Title: Danio rerio RNA binding protein fox-1 homolog 1 (rbfox1)

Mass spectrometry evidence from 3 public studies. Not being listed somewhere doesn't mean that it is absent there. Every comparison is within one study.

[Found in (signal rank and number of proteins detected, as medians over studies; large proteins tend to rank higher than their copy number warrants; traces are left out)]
- larva	#1300 of 3700 (2 studies, 850 to 1800)

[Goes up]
- zebrafish PAC2 embryonic cell line cultured cells | day 28 (late stationary phase) vs day 4 (early exponential phase) | 1.8x (n=3)
- zebrafish PAC2 embryonic cell line cultured cells | day 18 (early stationary phase) vs day 7 (mid-exponential phase) | 1.7x (n=3)

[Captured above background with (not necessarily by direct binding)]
- BONCAT (DBCO-agarose click) pull-downs from whole zebrafish larvae | AHA-labeled (4 mM, 48 h) vs unlabeled control | quantified only in AHA 48 h (n=3)